## LOC123182833 (Ribosomal L28e/Mak16 domain-containing protein), Triticum aestivum

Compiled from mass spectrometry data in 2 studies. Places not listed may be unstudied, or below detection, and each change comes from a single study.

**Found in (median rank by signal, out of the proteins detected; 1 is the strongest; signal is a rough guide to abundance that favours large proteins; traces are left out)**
root — rank 1100 of 6100 (1 study)
leaf — rank 980 of 4100 (1 study)

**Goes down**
drought (20% PEG-6000, 8 days) vs control [leaves of hydroponically grown wheat seedlings (cultivar Leningradskaya 6)]: 1.3× (n=3)